Cacnb3 (Voltage-dependent L-type calcium channel subunit beta-3), Mus musculus [P54285]

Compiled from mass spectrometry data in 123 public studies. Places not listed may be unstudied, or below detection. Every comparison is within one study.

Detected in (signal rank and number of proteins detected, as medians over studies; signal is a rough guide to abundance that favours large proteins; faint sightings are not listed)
• gastrocnemius muscle — rank 510 of 3500 (2 studies, 190 to 830)
• skeletal muscle fibers — rank 640 of 1800 (1 study)
• dentate gyrus — rank 1100 of 4700 (1 study)
• rectus femoris muscle — rank 1400 of 2700 (1 study)
• soleus muscle — rank 1900 of 5000 (2 studies, 1800 to 2000)
• primary neurons — rank 2700 of 9200 (1 study)
• hippocampus — rank 2100 of 5200 (23 studies, middle half 1900 to 2500)
• frontal cortex — rank 2200 of 5400 (2 studies, 1500 to 2800)
• prefrontal cortex — rank 2200 of 5600 (4 studies, 2200 to 2800)
• hippocampal neurons — rank 2600 of 7300 (2 studies, 2200 to 2900)
• striatum — rank 2300 of 5700 (7 studies, 1200 to 3200)
• cerebral cortex — rank 2200 of 5000 (13 studies, middle half 1700 to 2500)
• olfactory bulb — rank 1900 of 3600 (3 studies, 1600 to 2200)
• cortex — rank 2200 of 4200 (1 study)
• skeletal muscle — rank 2400 of 4900 (2 studies, 2100 to 2600)
• Purkinje cells — rank 1800 of 2600 (1 study)
• brain — rank 2700 of 5900 (28 studies, middle half 1900 to 3200)
• C2C12 cells — rank 3000 of 7200 (1 study)
• cultured hippocampal neurons — rank 2500 of 4400 (1 study)
• corpus callosum — rank 2900 of 5100 (2 studies, 2800 to 2900)
• retina — rank 3600 of 7500 (2 studies, 3500 to 3600)
• thalamus — rank 4100 of 8800 (1 study)
• cerebellum — rank 3600 of 6600 (3 studies, 3500 to 4300)
• liver — rank 4700 of 11000 (1 study)
• dorsal root ganglion — rank 4400 of 8800 (2 studies, 4000 to 4700)
• nucleus accumbens — rank 3400 of 5400 (1 study)
• heart — rank 3400 of 4900 (1 study)
• lung fibroblasts — rank 4100 of 7100 (1 study)
• kidney — rank 5000 of 11000 (1 study)
• hypothalamus — rank 4000 of 6600 (2 studies, 3400 to 4500)
• cortical neurons — rank 3800 of 6000 (3 studies, 3300 to 4100)
• midbrain — rank 3500 of 5100 (1 study)
• podocytes — rank 4400 of 7400 (1 study)
• sciatic nerve — rank 4300 of 7000 (3 studies, 2700 to 4600)
• lung — rank 4400 of 6600 (1 study)
• fibroblasts — rank 5500 of 7900 (1 study)

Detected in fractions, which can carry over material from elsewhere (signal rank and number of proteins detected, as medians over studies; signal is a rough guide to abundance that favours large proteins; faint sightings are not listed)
• tail tendon, soluble fraction — rank 260 of 2500 (1 study)
• striatum, synaptosomes — rank 1200 of 7800 (1 study)
• brain, membranes — rank 1100 of 4000 (2 studies, 870 to 1300)
• cerebral cortex, synaptoneurosomes — rank 1600 of 8600 (1 study)
• hippocampus, synaptosomes — rank 1700 of 6600 (2 studies, 1400 to 2100)
• cerebral cortex, synaptosomes — rank 2100 of 8100 (1 study)

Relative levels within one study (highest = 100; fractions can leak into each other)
• brain 100, liver 55, kidney 49
• brain 100, lung 14, stomach 13, large intestine 13
• frontal cortex 100, olfactory bulb 88, hippocampus 87, septum 49, down to cerebellum 21

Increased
• brain of C57BL/6J mice | 4 weeks vs 1 week of age | 1.7-fold (n=9)
• mouse Hepa1-6 hepatoma cells | 6-AN/Cys@ZIF-8 (24 h) vs untreated | 1.5-fold (n=4)
• quiescent primary lung fibroblasts from mice, grown to confluence in culture | 32 °C vs 37 °C, both in 350 mOsm/l medium | 1.3-fold (n=2)
• mouse MH22a hepatoma cells | tirapazamine-resistant subline (kept in 5 µM tirapazamine) vs parental line | 1.5-fold (n=3)
• back skin of adult mice | zileuton vs vehicle gel, both with imiquimod | 2-fold (n=6)

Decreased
• C2C12 mouse myotubes | T-cadherin siRNA vs control siRNA | 1.6-fold (n=4)
• right ventricle of mice | Pkp2 conditional knockout vs control | 1.5-fold (n=5)
• synaptic membrane fraction from striatum of mice | glutamatergic neuron-specific Fbxo7 knockout vs wild type | 1.5-fold (n=3)

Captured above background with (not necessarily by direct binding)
• biotin-labeled proteins enriched from mouse cerebellum after in vivo photo-proximity labeling with GRID2 nanobody Nb381-DBF and labeling reagent 2 | light irradiation (100 mA) vs no light | 2.3-fold (n=2)
• streptavidin pull-downs from striatum of adult mice with APEX2 expressed in dopaminergic neurons | APEX2 labeling vs APEX2-negative control | quantified only in Str APEX2 (n=4)

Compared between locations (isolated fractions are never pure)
• Mus musculus synaptic membranes | cerebellum vs hippocampus, males | 7.7-fold lower (n=4)
• Mus musculus | cerebellum vs frontal cortex | 4.7-fold lower (n=8)
• Mus musculus | kidney vs brain | 2.1-fold lower (n=2)
• Mus musculus | liver vs brain | 1.9-fold lower (n=2)

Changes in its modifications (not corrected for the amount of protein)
• S152 phosphorylation (P54285): quiescent primary lung fibroblasts from mice, grown to confluence in culture | 32 °C vs 37 °C, both in 350 mOsm/l medium | 1.7-fold higher (n=2)
• S464 phosphorylation (P54285): cultured hippocampal neurons from mouse embryos (DIV21) | high KCl (56 mM, 5 min) vs low KCl (5.6 mM, 5 min) | 1.7-fold higher (n=4)
• Y429 and/or Y433 phosphotyrosine (P54285): mouse NMuMG mammary epithelial cells stably expressing the indicated construct | Fgfr2 lacking exon 18 vs full-length Fgfr2 | quantified only in Fgfr2-dE18 (n=3)